Low affinity K(+) transporter 1 (KCH1) in Saccharomyces cerevisiae

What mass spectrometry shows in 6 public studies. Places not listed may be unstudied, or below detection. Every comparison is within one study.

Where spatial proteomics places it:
- plasma membrane; yeast cells

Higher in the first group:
- wild-type Saccharomyces cerevisiae cells grown in SCD medium | tunicamycin (4 h) vs untreated | quantified only in WT tunicamycin 4 h (n=4)
- whole-cell homogenate of Saccharomyces cerevisiae (strain SSY122) cells grown in SCD medium | 2 ug/ml tunicamycin (3 h) vs untreated | quantified only in tunicamycin (n=3)

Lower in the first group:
- whole-cell extract of alpha-factor G1-arrested Saccharomyces cerevisiae cells | Zeocin vs untreated, in arp8 deletion cells | 1.5x (n=3)

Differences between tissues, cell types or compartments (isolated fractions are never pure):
- Saccharomyces cerevisiae cells expressing Elo3 bait grown in SCD complete medium | Elo3-isolated ER membranes vs whole cell lysate | 9.7x higher (n=3)
- Saccharomyces cerevisiae cells expressing Rtn1 bait grown in SCD complete medium | Rtn1-isolated ER membranes vs whole cell lysate | 9x higher (n=3)

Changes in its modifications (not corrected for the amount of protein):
- S401 phosphorylation (P47114): Saccharomyces cerevisiae cells grown in synthetic dextrose complete medium | rapamycin for 1 h vs untreated, in npr1 deletion cells | 2.6x higher (n=3)
- S409 phosphorylation (P47114): Saccharomyces cerevisiae wild-type cells grown in synthetic dextrose complete medium | nitrogen starvation vs exponential growth, wild type | 2.2x lower (n=6)